== LDL receptor related protein associated protein 1 (LRPAP1) in Macaca fascicularis ==

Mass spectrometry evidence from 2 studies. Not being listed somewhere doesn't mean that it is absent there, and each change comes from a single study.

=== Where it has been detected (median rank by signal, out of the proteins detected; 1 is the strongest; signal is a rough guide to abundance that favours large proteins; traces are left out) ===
• spinal cord — no. 2700 of 5200 (1 study)
• cerebral cortex — no. 2700 of 5300 (1 study)

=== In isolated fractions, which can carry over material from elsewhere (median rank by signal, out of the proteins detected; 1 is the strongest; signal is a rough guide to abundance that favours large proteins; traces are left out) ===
• cerebral cortex, synaptosomes — no. 2200 of 7900 (1 study)